TG 22:6_38:3

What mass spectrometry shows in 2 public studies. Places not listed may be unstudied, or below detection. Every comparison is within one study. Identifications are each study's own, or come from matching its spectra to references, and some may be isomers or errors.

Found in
• liver (Mus musculus) [1 study]
• liver tumor (Mus musculus) [1 study]

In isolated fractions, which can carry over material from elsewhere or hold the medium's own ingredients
• SH-SY5Y cells, endolysosomes (Homo sapiens) [1 study]

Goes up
• high fat diet vs control diet, both PBS injected, in liver of adult male C57BL/6N mice: 8.8x (n=4)